## Uncharacterized protein (SRSF6) in Sus scrofa

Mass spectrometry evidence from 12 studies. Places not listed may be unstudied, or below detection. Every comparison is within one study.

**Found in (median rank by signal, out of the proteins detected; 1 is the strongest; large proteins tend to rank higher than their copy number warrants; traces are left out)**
granulosa cells [#320 of 4300 (1 study)]
pancreas [#490 of 6000 (1 study)]
distal colon [#380 of 3200 (1 study)]
cecum [#410 of 3500 (1 study)]
proximal colon [#460 of 3500 (1 study)]
airway leukocytes [#390 of 2400 (1 study)]
pituitary gland [#880 of 6400 (1 study)]
peripheral blood mononuclear cells [#640 of 2800 (1 study)]
lung [#810 of 4200 (2 studies, 760 to 860)]
duodenum [#770 of 3500 (1 study)]
stomach pylorus [#990 of 3000 (1 study)]
stomach fundus [#880 of 2400 (1 study)]
longissimus dorsi muscle [#1400 of 5100 (1 study)]
lung upper lobe [#1400 of 2900 (1 study)]
lung lower lobe [#1500 of 3200 (1 study)]
left atrium [#2000 of 5200 (1 study)]
ileum [#1600 of 3300 (1 study)]
left ventricle [#2100 of 5000 (1 study)]
right ventricle [#2200 of 5000 (1 study)]
right atrium [#2200 of 5200 (1 study)]
cerebral cortex [#2100 of 4600 (1 study)]
jejunum [#2000 of 3500 (1 study)]
caudate nucleus [#2500 of 5100 (1 study)]
anterior pituitary cells [#4000 of 6400 (1 study)]

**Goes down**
6 months vs 0 months old, large-body Lijiang pigs [longissimus dorsi muscle of large-body Lijiang pigs]: 2.3-fold (n=3)
6 months vs 0 months old, small-body Lijiang pigs [longissimus dorsi muscle of small-body Lijiang pigs]: 1.8-fold (n=3)